**supt16h FACT complex subunit, Danio rerio**

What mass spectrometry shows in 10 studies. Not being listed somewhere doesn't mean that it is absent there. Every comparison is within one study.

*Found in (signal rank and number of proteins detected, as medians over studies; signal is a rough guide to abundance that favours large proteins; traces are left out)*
  sperm  no. 490 of 4700 (1 study)
  larva  no. 380 of 1300 (1 study)
  PAC2 cells  no. 900 of 6400 (1 study)
  embryo  no. 630 of 2700 (2 studies, 590 to 670)
  testis  no. 560 of 1100 (1 study)
  endothelial cells  no. 960 of 2000 (1 study)
  gastrointestinal tract  no. 890 of 1700 (1 study)
  larval trunk  no. 1700 of 5700 (1 study)
  liver  no. 3500 of 5200 (1 study)

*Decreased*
  day 14 (stationary phase) vs day 8 (exponential phase), in zebrafish PAC2 embryonic cell line cultured cells: 1.6-fold (n=4)
  day 28 (late stationary phase) vs day 4 (early exponential phase), in zebrafish PAC2 embryonic cell line cultured cells: 2-fold (n=3)
  day 18 (early stationary phase) vs day 7 (mid-exponential phase), in zebrafish PAC2 embryonic cell line cultured cells: 1.6-fold (n=3)